Title: Cell-surface glycoproteins of mouse M1 myeloid leukemia cells carrying a control vector (rows 1–400 of 801)

Mouse M1 myeloid leukemia cells carrying an empty expression vector were labelled on their surface. Mild periodate oxidation of terminal sialic acids followed by aminooxy-biotin tags glycoproteins exposed on the outside of intact cells, and streptavidin then pulls them out of the lysate. The cells served as the baseline for experiments overexpressing MARCH-family E3 ubiquitin ligases.

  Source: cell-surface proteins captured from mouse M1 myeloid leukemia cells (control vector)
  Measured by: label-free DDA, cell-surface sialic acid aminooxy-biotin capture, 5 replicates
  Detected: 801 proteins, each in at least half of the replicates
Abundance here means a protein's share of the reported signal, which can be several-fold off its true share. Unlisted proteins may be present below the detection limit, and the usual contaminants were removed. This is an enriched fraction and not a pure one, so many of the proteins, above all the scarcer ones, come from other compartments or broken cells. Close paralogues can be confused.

rank,gene_name,protein,abundance (%),seen_in
1,Slc3a2,Amino acid transporter heavy chain SLC3A2,14,5/5
2,Ptprc,Receptor-type tyrosine-protein phosphatase C,11,5/5
3,A0A068F126,Glyco-gag polyprotein,5.5,5/5
4,Bsg,Basigin,5.3,5/5
5,Tfrc,Transferrin receptor protein 1,5,5/5
6,Atp1b3,Sodium/potassium-transporting ATPase subunit beta-3,4.6,5/5
7,Itgb1,Integrin beta-1,3.6,5/5
8,Cd44,CD44 antigen,3.1,5/5
9,Emb,Embigin,3,5/5
10,Itga4,Integrin alpha-4,2.2,5/5
11,Slc7a5,Large neutral amino acids transporter small subunit 1,1.3,5/5
12,Atp1a1,Sodium/potassium-transporting ATPase subunit alpha-1,1.3,5/5
13,Spn,Leukosialin,1.3,5/5
14,Abcb1b,ATP-dependent translocase ABCB1,1.2,5/5
15,Nptn,Neuroplastin,1,5/5
16,Slc44a2,Choline transporter-like protein 2,1,5/5
17,Q1KYM2,Gag-Pol polyprotein,0.99,5/5
18,Ncstn,Nicastrin,0.94,5/5
19,Slc1a5,Neutral amino acid transporter B(0),0.93,5/5
20,Slc1a4,Neutral amino acid transporter A,0.88,5/5
21,Fxyd5,FXYD domain-containing ion transport regulator 5,0.79,5/5
22,Plxnb2,Plexin-B2,0.75,5/5
23,Cd47,Leukocyte surface antigen CD47,0.68,5/5
24,Icam1,Intercellular adhesion molecule 1,0.67,5/5
25,Nrp1,Neuropilin-1,0.65,5/5
26,Slc38a1,Sodium-coupled neutral amino acid symporter 1,0.57,5/5
27,Itga5,Integrin alpha-5,0.49,5/5
28,Cr1l,Complement component receptor 1-like protein,0.49,5/5
29,Slc38a2,Sodium-coupled neutral amino acid symporter 2,0.47,5/5
30,Itgb2,Integrin beta-2,0.47,5/5
31,Itgam,Integrin alpha-M,0.47,5/5
32,Slc2a1,"Solute carrier family 2, facilitated glucose transporter member 1",0.47,5/5
33,Ano6,Anoctamin-6,0.45,5/5
34,Ly9,T-lymphocyte surface antigen Ly-9,0.44,5/5
35,Rps27a,Ubiquitin-ribosomal protein eS31 fusion protein,0.44,5/5
36,Abcc1,Multidrug resistance-associated protein 1,0.43,5/5
37,Sema4d,Semaphorin-4D,0.39,5/5
38,Ptpra,Receptor-type tyrosine-protein phosphatase alpha,0.36,5/5
39,Fcgr1,High affinity immunoglobulin gamma Fc receptor I,0.34,5/5
40,Itga6,Integrin alpha-6,0.34,5/5
41,Sirpa,Tyrosine-protein phosphatase non-receptor type substrate 1,0.34,5/5
42,Slc7a1,High affinity cationic amino acid transporter 1,0.32,5/5
43,Ptpre,Receptor-type tyrosine-protein phosphatase epsilon,0.3,5/5
44,Pecam1,Platelet endothelial cell adhesion molecule,0.28,5/5
45,Milr1,Allergin-1,0.27,5/5
46,H2-D1,H2-D1 protein,0.26,5/5
47,Cd82,CD82 antigen,0.25,5/5
48,Slc29a1,Equilibrative nucleoside transporter 1,0.24,5/5
49,Trpv2,Transient receptor potential cation channel subfamily V member 2,0.24,5/5
50,Il1rap,Interleukin-1 receptor accessory protein,0.23,5/5
51,Slc4a7,Anion exchange protein,0.23,5/5
52,Cd37,Leukocyte antigen CD37,0.22,5/5
53,Cd86,T-lymphocyte activation antigen CD86,0.22,5/5
54,Abcc4,ATP-binding cassette sub-family C member 4,0.22,5/5
55,Sypl1,Synaptophysin-like protein 1,0.21,5/5
56,Fcgr2,Low affinity immunoglobulin gamma Fc region receptor II,0.21,5/5
57,Atp13a3,Polyamine-transporting ATPase 13A3,0.2,5/5
58,Eef1a1,Elongation factor 1-alpha 1,0.2,5/5
59,Evi2b,Protein EVI2B,0.2,5/5
60,Flt3,Receptor-type tyrosine-protein kinase FLT3,0.2,5/5
61,Slc16a1,Monocarboxylate transporter 1,0.19,5/5
62,M6pr,Cation-dependent mannose-6-phosphate receptor,0.18,5/5
63,Tnfsf9,Tumor necrosis factor ligand superfamily member 9,0.18,5/5
64,Mcam,Cell surface glycoprotein MUC18,0.18,5/5
65,Ldlr,Low-density lipoprotein receptor,0.17,5/5
66,Hyou1,Hypoxia up-regulated protein 1,0.16,5/5
67,Icam2,Intercellular adhesion molecule 2,0.16,5/5
68,Pcca,"Propionyl-CoA carboxylase alpha chain, mitochondrial",0.16,5/5
69,Adam17,Disintegrin and metalloproteinase domain-containing protein 17,0.15,5/5
70,Gcn1,Stalled ribosome sensor GCN1,0.15,5/5
71,Tmem30a,Cell cycle control protein 50A,0.15,5/5
72,Slc12a7,Solute carrier family 12 member 7,0.14,5/5
73,Itga1,Integrin alpha-1,0.14,5/5
74,Lnpep,Leucyl-cystinyl aminopeptidase,0.14,5/5
75,Cd48,CD48 antigen,0.13,5/5
76,Glg1,Golgi apparatus protein 1,0.13,5/5
77,Dync1h1,Cytoplasmic dynein 1 heavy chain 1,0.13,5/5
78,Pdia3,Protein disulfide-isomerase A3,0.13,5/5
79,Actb,"Actin, cytoplasmic 1",0.13,5/5
80,Slc7a6,Y+L amino acid transporter 2,0.12,5/5
81,Flvcr1,Choline/ethanolamine transporter FLVCR1,0.12,5/5
82,Cxcr4,C-X-C chemokine receptor type 4,0.12,5/5
83,Il6st,Interleukin-6 receptor subunit beta,0.11,5/5
84,Ly75,Lymphocyte antigen 75,0.11,5/5
85,Hspa5,Endoplasmic reticulum chaperone BiP,0.11,5/5
86,Pkm,Pyruvate kinase PKM,0.1,5/5
87,Slc6a6,Sodium- and chloride-dependent taurine transporter,0.1,5/5
88,Gpr171,G-protein coupled receptor 171,0.1,5/5
89,Calcrl,Calcitonin gene-related peptide type 1 receptor,0.1,5/5
90,Rpn1,Dolichyl-diphosphooligosaccharide--protein glycosyltransferase subunit 1,0.099,5/5
91,Gm5409,trypsin,0.098,5/5
92,Slc30a1,Proton-coupled zinc antiporter SLC30A1,0.097,5/5
93,Slc4a2,Anion exchange protein 2,0.096,5/5
94,Tuba1b,Tubulin alpha-1B chain,0.096,5/5
95,Cd180,CD180 antigen,0.095,5/5
96,Dag1,Dystroglycan 1,0.095,5/5
97,Enpp1,Ectonucleotide pyrophosphatase/phosphodiesterase family member 1,0.094,5/5
98,Bmpr2,Bone morphogenetic protein receptor type-2,0.085,5/5
99,Adam9,Disintegrin and metalloproteinase domain-containing protein 9,0.085,5/5
100,Hsp90b1,Endoplasmin,0.085,5/5
101,Slc9a1,Sodium/hydrogen exchanger 1,0.084,5/5
102,Pacc1,Proton-activated chloride channel,0.083,5/5
103,Gapdh,Glyceraldehyde-3-phosphate dehydrogenase,0.082,5/5
104,Cd5,T-cell surface glycoprotein CD5,0.082,5/5
105,Clec2i,C-type lectin domain family 2 member I,0.08,5/5
106,Slc2a3,"Solute carrier family 2, facilitated glucose transporter member 3",0.078,5/5
107,Adcy7,Adenylate cyclase type 7,0.075,5/5
108,Itgb7,Integrin beta-7,0.073,5/5
109,Il17ra,Interleukin-17 receptor A,0.073,5/5
110,Havcr2,Hepatitis A virus cellular receptor 2 homolog,0.071,5/5
111,Sema4a,Semaphorin-4A,0.071,5/5
112,Mfge8,Lactadherin,0.067,5/5
113,Itgax,Integrin alpha-X,0.067,5/5
114,Hsp90ab1,Heat shock protein HSP 90-beta,0.066,5/5
115,Myh9,Myosin-9,0.065,5/5
116,Cpd,Carboxypeptidase D,0.064,5/5
117,Cdh17,Cadherin-17,0.064,5/5
118,Huwe1,E3 ubiquitin-protein ligase HUWE1,0.064,5/5
119,Cldnd1,Claudin domain-containing protein 1,0.064,5/5
120,Cd69,Early activation antigen CD69,0.063,5/5
121,Mccc1,"Methylcrotonoyl-CoA carboxylase subunit alpha, mitochondrial",0.061,5/5
122,Slc39a10,Zinc transporter ZIP10,0.059,5/5
123,Fasn,Fatty acid synthase,0.059,5/5
124,Slc23a2,Solute carrier family 23 member 2,0.058,5/5
125,Lrp6,Low-density lipoprotein receptor-related protein 6,0.058,5/5
126,Gnai2,Guanine nucleotide-binding protein G(i) subunit alpha-2,0.057,5/5
127,Tmem119,Transmembrane protein 119,0.057,5/5
128,Cnnm3,Metal transporter CNNM3,0.056,5/5
129,Abcc5,ATP-binding cassette sub-family C member 5,0.055,5/5
130,Cd244,Natural killer cell receptor 2B4,0.055,5/5
131,Fam234a,Protein FAM234A,0.054,5/5
132,Nucb1,Nucleobindin-1,0.051,5/5
133,Itgal,Integrin alpha-L,0.049,5/5
134,Insr,Insulin receptor,0.049,5/5
135,Tubb5,Tubulin beta-5 chain,0.048,5/5
136,Slc43a1,Large neutral amino acids transporter small subunit 3,0.047,5/5
137,Eef2,Elongation factor 2,0.047,5/5
138,Itgav,Integrin alpha-V,0.046,5/5
139,Slc5a3,Sodium/myo-inositol cotransporter,0.045,5/5
140,Clec12a,C-type lectin domain family 12 member A,0.044,5/5
141,Brip1os,4632419I22Rik protein,0.044,5/5
142,Tln1,Talin-1,0.043,5/5
143,Adam10,Disintegrin and metalloproteinase domain-containing protein 10,0.043,5/5
144,Prdx1,Peroxiredoxin-1,0.043,5/5
145,Nsf,Vesicle-fusing ATPase,0.042,5/5
146,Slc6a9,Sodium- and chloride-dependent glycine transporter 1,0.042,5/5
147,Cd53,Leukocyte surface antigen CD53,0.041,4/5
148,Lamp2,Lysosome-associated membrane glycoprotein 2,0.041,5/5
149,Atp7a,Copper-transporting ATPase 1,0.04,5/5
150,Atp2b4,Plasma membrane calcium-transporting ATPase 4,0.04,5/5
151,Got2,"Aspartate aminotransferase, mitochondrial",0.04,5/5
152,Pycr2,Pyrroline-5-carboxylate reductase 2,0.04,5/5
153,Cd300lf,CMRF35-like molecule 1,0.04,5/5
154,Tmed9,Transmembrane emp24 domain-containing protein 9,0.04,5/5
155,Pvr,Cd155,0.04,5/5
156,Igsf8,Immunoglobulin superfamily member 8,0.039,5/5
157,Clec2d,C-type lectin domain family 2 member D,0.039,5/5
158,Slc43a3,Equilibrative nucleobase transporter 1,0.038,5/5
159,Phgdh,D-3-phosphoglycerate dehydrogenase,0.038,5/5
160,Ptprj,Receptor-type tyrosine-protein phosphatase eta,0.037,5/5
161,Igf1r,Insulin-like growth factor 1 receptor,0.037,5/5
162,P4hb,Protein disulfide-isomerase,0.037,5/5
163,Slco4a1,Solute carrier organic anion transporter family member 4A1,0.036,5/5
164,Tmem87a,Transmembrane protein 87A,0.036,5/5
165,Slc25a5,ADP/ATP translocase 2,0.036,5/5
166,P2ry10,Putative P2Y purinoceptor 10,0.036,5/5
167,Slc20a2,Sodium-dependent phosphate transporter 2,0.035,5/5
168,Ipo5,Importin-5,0.035,5/5
169,Lrrc8d,Volume-regulated anion channel subunit LRRC8D,0.034,5/5
170,Cad,Multifunctional protein CAD,0.034,5/5
171,Lamp1,Lysosome-associated membrane glycoprotein 1,0.034,5/5
172,env,MLV-related proviral Env polyprotein,0.034,5/5
173,Ppp2r1a,Serine/threonine-protein phosphatase 2A 65 kDa regulatory subunit A alpha isoform,0.034,5/5
174,Steap3,Metalloreductase STEAP3,0.033,5/5
175,Hspd1,"60 kDa heat shock protein, mitochondrial",0.033,5/5
176,Msto1,Protein misato homolog 1,0.032,3/5
177,Tm9sf5,Transmembrane 9 superfamily member,0.032,5/5
178,Sema4b,Semaphorin-4B,0.032,5/5
179,Slc12a6,Solute carrier family 12 member 6,0.032,5/5
180,Tlr2,Toll-like receptor 2,0.031,5/5
181,Lman2,Vesicular integral-membrane protein VIP36,0.031,5/5
182,Ffar2,Free fatty acid receptor 2,0.031,5/5
183,Ptprk,Receptor-type tyrosine-protein phosphatase kappa,0.031,5/5
184,Slc20a1,Sodium-dependent phosphate transporter 1,0.03,5/5
185,Slc25a3,Solute carrier family 25 member 3,0.03,5/5
186,Tmed7,Transmembrane emp24 domain-containing protein 7,0.029,5/5
187,Lifr,Leukemia inhibitory factor receptor,0.029,5/5
188,Calhm2,Calcium homeostasis modulator protein 2,0.028,5/5
189,Ece1,Endothelin-converting enzyme 1,0.027,5/5
190,Gypc,Glycophorin-C,0.027,5/5
191,Tgfbr2,TGF-beta receptor type-2,0.026,5/5
192,Ubr4,E3 ubiquitin-protein ligase UBR4,0.026,5/5
193,Dock10,Dedicator of cytokinesis protein 10,0.026,5/5
194,Jak1,Tyrosine-protein kinase JAK1,0.026,5/5
195,Btla,B- and T-lymphocyte attenuator,0.025,5/5
196,Entpd1,Ectonucleoside triphosphate diphosphohydrolase 1,0.025,5/5
197,Slc39a6,Zinc transporter ZIP6,0.025,5/5
198,Mgrg1,Mas-related G protein-coupled receptor g1,0.025,5/5
199,Il10rb,Interleukin-10 receptor subunit beta,0.024,5/5
200,Rnf149,E3 ubiquitin-protein ligase RNF149,0.024,5/5
201,Clcn3,H(+)/Cl(-) exchange transporter 3,0.023,5/5
202,Atp11c,Phospholipid-transporting ATPase 11C,0.023,5/5
203,P2ry10b,Putative P2Y purinoceptor 10,0.023,5/5
204,Lcp1,Plastin-2,0.023,5/5
205,Ttn,Titin,0.023,5/5
206,Adam15,Disintegrin and metalloproteinase domain-containing protein 15,0.023,5/5
207,Slc44a1,Choline transporter-like protein 1,0.022,5/5
208,Lpar6,Lysophosphatidic acid receptor 6,0.022,5/5
209,Ifngr1,Interferon gamma receptor 1,0.022,5/5
210,Mfap3,Microfibril-associated glycoprotein 3,0.022,5/5
211,Kcna3,Potassium voltage-gated channel subfamily A member 3,0.022,5/5
212,Notch2,Neurogenic locus notch homolog protein 2,0.022,5/5
213,Cd28,T-cell-specific surface glycoprotein CD28,0.022,5/5
214,H2-L,"H-2 class I histocompatibility antigen, L-D alpha chain",0.021,5/5
215,Tmem154,Transmembrane protein 154,0.021,5/5
216,Scarb1,Scavenger receptor class B member 1,0.021,5/5
217,Il1r1,Interleukin-1 receptor type 1,0.021,5/5
218,Q3U7U4,Transmembrane protein C1orf162 homolog,0.021,5/5
219,Rbm39,RNA-binding protein 39,0.02,5/5
220,Slc5a6,Sodium-dependent multivitamin transporter,0.02,5/5
221,Cd200r1,Cell surface glycoprotein CD200 receptor 1,0.02,5/5
222,Anxa2,Annexin A2,0.02,5/5
223,Icoslg,ICOS ligand,0.02,5/5
224,Abca7,ATP-binding cassette sub-family A member 7,0.019,5/5
225,Gpr84,G-protein coupled receptor 84,0.019,5/5
226,Nup210,Nuclear pore membrane glycoprotein 210,0.019,5/5
227,Oat,"Ornithine aminotransferase, mitochondrial",0.019,5/5
228,Atp2a2,Sarcoplasmic/endoplasmic reticulum calcium ATPase 2,0.019,5/5
229,Acaa1a/Acaa1b,"3-ketoacyl-CoA thiolase A, peroxisomal",0.018,5/5
230,Ifnar2,Interferon alpha/beta receptor 2,0.018,5/5
231,Slc9a6,Sodium/hydrogen exchanger 6,0.018,5/5
232,Tmem237,Transmembrane protein 237,0.018,5/5
233,Hspa8,Heat shock cognate 71 kDa protein,0.018,5/5
234,Stt3a,Dolichyl-diphosphooligosaccharide--protein glycosyltransferase subunit STT3A,0.018,5/5
235,Qsox2,Sulfhydryl oxidase 2,0.018,5/5
236,Birc6,Dual E2 ubiquitin-conjugating enzyme/E3 ubiquitin-protein ligase BIRC6,0.018,5/5
237,Mif,Macrophage migration inhibitory factor,0.018,5/5
238,Rhbdf2,Inactive rhomboid protein 2,0.018,5/5
239,Cnnm4,Metal transporter CNNM4,0.018,5/5
240,Rftn1,Raftlin,0.017,5/5
241,Kpnb1,Importin subunit beta-1,0.017,5/5
242,Gna13,Guanine nucleotide-binding protein subunit alpha-13,0.017,5/5
243,Dmd,Dystrophin,0.017,5/5
244,Ywhae,14-3-3 protein epsilon,0.016,5/5
245,Cd14,Monocyte differentiation antigen CD14,0.016,5/5
246,P2rx7,P2X purinoceptor 7,0.016,5/5
247,Cse1l,Exportin-2,0.016,5/5
248,Pira2,PIRA2,0.016,5/5
249,Pdia4,Protein disulfide-isomerase A4,0.015,5/5
250,Gnai3,Guanine nucleotide-binding protein G(i) subunit alpha-3,0.015,5/5
251,Rap1a/Rap1b,Ras-related protein Rap-1A,0.015,5/5
252,Crlf2,Cytokine receptor-like factor 2,0.015,5/5
253,Frrs1,Ferric-chelate reductase 1,0.015,5/5
254,Orai1,Calcium release-activated calcium channel protein 1,0.015,5/5
255,Raet1a/Raet1b,Retinoic acid early-inducible protein 1-alpha,0.015,5/5
256,Creld2,Protein disulfide isomerase Creld2,0.015,5/5
257,Brd2,Bromodomain-containing protein 2,0.015,5/5
258,Slc43a2,Large neutral amino acids transporter small subunit 4,0.015,5/5
259,Luc7l3,Luc7-like protein 3,0.014,5/5
260,Slc12a9,Solute carrier family 12 member 9,0.014,5/5
261,Cfl1,Cofilin-1,0.014,5/5
262,Cyrib,CYFIP-related Rac1 interactor B,0.014,5/5
263,Slc38a10,Solute carrier family 38 member 10,0.014,5/5
264,Pgk1,Phosphoglycerate kinase 1,0.014,5/5
265,Il3ra,Interleukin-3 receptor subunit alpha,0.014,5/5
266,Srsf11,Serine and arginine-rich splicing factor 11,0.014,5/5
267,Adgre1,Adhesion G protein-coupled receptor E1,0.014,5/5
268,Panx1,Pannexin-1,0.014,5/5
269,9430015G10Rik,Uncharacterized protein,0.014,5/5
270,Rac2,Ras-related C3 botulinum toxin substrate 2,0.013,5/5
271,Tmem9,Proton-transporting V-type ATPase complex assembly regulator TMEM9,0.013,5/5
272,Cand1,Cullin-associated NEDD8-dissociated protein 1,0.013,5/5
273,Tyro3,Tyrosine-protein kinase receptor TYRO3,0.013,5/5
274,Atrn,Attractin,0.013,5/5
275,Fmnl1,Formin-like protein 1,0.013,5/5
276,Ltbr,Tumor necrosis factor receptor superfamily member 3,0.013,5/5
277,Mdh2,"Malate dehydrogenase, mitochondrial",0.013,5/5
278,L1cam,Neural cell adhesion molecule L1,0.013,5/5
279,Scrib,Protein scribble homolog,0.013,5/5
280,Dock11,Dedicator of cytokinesis protein 11,0.013,5/5
281,Lrrc59,Leucine-rich repeat-containing protein 59,0.013,5/5
282,Tmem181a,Transmembrane protein 181A,0.012,5/5
283,Adgrl1,Adhesion G protein-coupled receptor L1,0.012,5/5
284,Nagpa,EGF-like domain-containing protein,0.012,5/5
285,Cox5a,"Cytochrome c oxidase subunit 5A, mitochondrial",0.012,5/5
286,Cct6a,T-complex protein 1 subunit zeta,0.012,5/5
287,Acvr2a,Activin receptor type-2A,0.012,5/5
288,Pdcd1,Programmed cell death protein 1,0.012,5/5
289,Fas,Tumor necrosis factor receptor superfamily member 6,0.012,5/5
290,Ldha,L-lactate dehydrogenase A chain,0.012,5/5
291,Treml2,Trem-like transcript 2 protein,0.012,5/5
292,Hspa9,"Stress-70 protein, mitochondrial",0.012,5/5
293,Mfsd6,Major facilitator superfamily domain-containing protein 6,0.012,5/5
294,Niban2,Protein Niban 2,0.012,5/5
295,Pdia6,Protein disulfide-isomerase A6,0.012,5/5
296,Ywhaz,14-3-3 protein zeta/delta,0.012,5/5
297,Cfp,Properdin,0.011,5/5
298,Luc7l2,Putative RNA-binding protein Luc7-like 2,0.011,5/5
299,Itgb3,Integrin beta-3,0.011,5/5
300,Kiaa0319l,Dyslexia-associated protein KIAA0319-like protein,0.011,5/5
301,Cd96,T-cell surface protein tactile,0.011,5/5
302,Cyfip1,Cytoplasmic FMR1-interacting protein 1,0.011,5/5
303,Lrrc8a,Volume-regulated anion channel subunit LRRC8A,0.011,5/5
304,Mgat2,"Alpha-1,6-mannosyl-glycoprotein 2-beta-N-acetylglucosaminyltransferase",0.011,5/5
305,Rell1,RELT-like protein 1,0.011,5/5
306,Erap1,Endoplasmic reticulum aminopeptidase 1,0.011,5/5
307,Gart,Trifunctional purine biosynthetic protein adenosine-3,0.011,5/5
308,Eno1,Alpha-enolase,0.011,5/5
309,Cd7,T-cell antigen CD7,0.011,5/5
310,Slc31a1,High affinity copper uptake protein 1,0.011,5/5
311,Dip2b,Disco-interacting protein 2 homolog B,0.011,5/5
312,Slc28a2,Sodium/nucleoside cotransporter 2,0.01,5/5
313,Ywhaq,14-3-3 protein theta,0.01,5/5
314,Rpn2,Dolichyl-diphosphooligosaccharide--protein glycosyltransferase subunit 2,0.01,5/5
315,Ulbp1,UL16-binding protein 1,0.01,5/5
316,Erp44,Endoplasmic reticulum resident protein 44,0.0099,5/5
317,Mdn1,Midasin,0.0099,5/5
318,Slc2a9,"Solute carrier family 2, facilitated glucose transporter member 9",0.0099,5/5
319,Cd2,T-cell surface antigen CD2,0.0099,5/5
320,Adgre5,Adhesion G protein-coupled receptor E5,0.0098,5/5
321,Pcbp1,Poly(rC)-binding protein 1,0.0098,5/5
322,Slc7a7,Y+L amino acid transporter 1,0.0097,5/5
323,Pcyox1l,Prenylcysteine oxidase 1-like,0.0097,5/5
324,P4ha1,Prolyl 4-hydroxylase subunit alpha-1,0.0097,5/5
325,Slc12a4,Solute carrier family 12 member 4,0.0097,5/5
326,Tpi1,Triosephosphate isomerase,0.0095,5/5
327,Q8C708,Transmembrane protein C16orf54 homolog,0.0094,5/5
328,Vcp,Transitional endoplasmic reticulum ATPase,0.0094,5/5
329,Hsd17b4,Peroxisomal multifunctional enzyme type 2,0.0094,5/5
330,Scart2,SCART2 splice variant B,0.0093,5/5
331,Lap3,Cytosol aminopeptidase,0.0093,4/5
332,Atxn10,Ataxin-10,0.0093,5/5
333,Slc52a2,"Solute carrier family 52, riboflavin transporter, member 2",0.0093,5/5
334,Prdx3,"Thioredoxin-dependent peroxide reductase, mitochondrial",0.0093,5/5
335,Ahnak,AHNAK nucleoprotein,0.0092,5/5
336,Tnfrsf1b,Tumor necrosis factor receptor superfamily member 1B,0.0091,5/5
337,Cd99l2,CD99 antigen-like protein 2,0.0091,5/5
338,Uqcrc2,"Cytochrome b-c1 complex subunit 2, mitochondrial",0.0091,5/5
339,D17H6S56E-5,"DNA segment, Chr 17, human D6S56E 5",0.0091,5/5
340,Itfg1,T-cell immunomodulatory protein,0.0091,5/5
341,Slc11a2,Natural resistance-associated macrophage protein 2,0.0089,5/5
342,Galnt7,N-acetylgalactosaminyltransferase 7,0.0089,5/5
343,Rcc2,Protein RCC2,0.0089,5/5
344,Fcgr4,Low affinity immunoglobulin gamma Fc region receptor III-A,0.0088,5/5
345,Scp2,Sterol carrier protein 2,0.0088,5/5
346,Cemip2,Cell surface hyaluronidase,0.0087,5/5
347,Tgfbr1,TGF-beta receptor type-1,0.0086,5/5
348,Selplg,P-selectin glycoprotein ligand 1,0.0085,4/5
349,Nomo1,BOS complex subunit NOMO1,0.0085,5/5
350,Ipo7,Importin-7,0.0084,5/5
351,Tmem94,Transmembrane protein 94,0.0084,5/5
352,Nars1,"Asparagine--tRNA ligase, cytoplasmic",0.0084,5/5
353,Cd1d1/Cd1d2,Antigen-presenting glycoprotein CD1d1,0.0083,5/5
354,Tspan14,Tetraspanin-14,0.0082,5/5
355,Il2rg,Cytokine receptor common subunit gamma,0.0082,5/5
356,Lrp8,Low-density lipoprotein receptor-related protein 8,0.0081,5/5
357,Glipr1,Glioma pathogenesis-related protein 1,0.008,5/5
358,Tmpo,"Lamina-associated polypeptide 2, isoforms beta/delta/epsilon/gamma",0.0079,5/5
359,Slc45a4,Solute carrier family 45 member 4,0.0079,5/5
360,Ak2,"Adenylate kinase 2, mitochondrial",0.0078,5/5
361,Il10ra,Interleukin-10 receptor subunit alpha,0.0078,5/5
362,Antxr2,Anthrax toxin receptor 2,0.0078,5/5
363,Rnf130,E3 ubiquitin-protein ligase RNF130,0.0078,5/5
364,Nherf1,Na(+)/H(+) exchange regulatory cofactor NHE-RF1,0.0077,5/5
365,B4galnt1,"Beta-1,4 N-acetylgalactosaminyltransferase 1",0.0077,5/5
366,Ptgir,Prostacyclin receptor,0.0077,5/5
367,Fcer1g,High affinity immunoglobulin epsilon receptor subunit gamma,0.0077,5/5
368,Slc26a2,Sulfate transporter,0.0076,5/5
369,Eef1b,Elongation factor 1-beta,0.0075,5/5
370,Kpna2,Importin subunit alpha-1,0.0075,5/5
371,Susd1,Sushi domain containing 1,0.0075,5/5
372,Apbb1ip,Amyloid beta A4 precursor protein-binding family B member 1-interacting protein,0.0074,5/5
373,Atp6v0a1,V-type proton ATPase 116 kDa subunit a 1,0.0073,5/5
374,Sigirr,Single Ig IL-1-related receptor,0.0072,5/5
375,Flot1,Flotillin-1,0.0071,5/5
376,Bzw2,eIF5-mimic protein 1,0.0071,5/5
377,Ddx46,Probable ATP-dependent RNA helicase DDX46,0.0071,5/5
378,Canx,Calnexin,0.0071,5/5
379,Uqcrc1,"Cytochrome b-c1 complex subunit 1, mitochondrial",0.007,5/5
380,Tufm,"Elongation factor Tu, mitochondrial",0.007,5/5
381,Npm1,Nucleophosmin,0.007,5/5
382,Plaur,Urokinase plasminogen activator surface receptor,0.0069,5/5
383,Gpr174,Probable G-protein coupled receptor 174,0.0069,5/5
384,Lrrc8c,Volume-regulated anion channel subunit LRRC8C,0.0069,5/5
385,Galnt1,Polypeptide N-acetylgalactosaminyltransferase 1,0.0069,5/5
386,St14,Suppressor of tumorigenicity 14 protein homolog,0.0068,5/5
387,Napsa,Napsin-A,0.0068,4/5
388,Lgals1,Galectin-1,0.0067,5/5
389,Slc7a11,Cystine/glutamate transporter,0.0067,5/5
390,Eif4a1,Eukaryotic initiation factor 4A-I,0.0067,5/5
391,Rap1gds1,Rap1 GTPase-GDP dissociation stimulator 1,0.0066,5/5
392,Uggt1,UDP-glucose:glycoprotein glucosyltransferase 1,0.0066,5/5
393,Slc25a4,ADP/ATP translocase 1,0.0066,5/5
394,Atp2b1,Plasma membrane calcium-transporting ATPase 1,0.0066,5/5
395,Ttyh3,Protein tweety homolog 3,0.0066,5/5
396,Tmem248,Transmembrane protein 248,0.0065,5/5
397,Acat1,"Acetyl-CoA acetyltransferase, mitochondrial",0.0065,5/5
398,Xpo5,Exportin-5,0.0063,5/5
399,Nrcam,Neuronal cell adhesion molecule,0.0063,5/5
400,Tlr4,Toll-like receptor 4,0.0063,5/5

The most abundant captures are typical leukocyte surface glycoproteins: the CD98 heavy chain (Slc3a2) with its partner Slc7a5, CD45 (Ptprc), basigin, transferrin receptor, Na/K-ATPase subunits, and the VLA-4 integrin pair Itga4/Itgb1. Glycosylated Gag and Gag-Pol polyproteins of murine leukemia virus also rank high, as expected for retrovirus-expressing mouse leukemia cells. Intracellular proteins at low levels reflect carryover through the pull-down.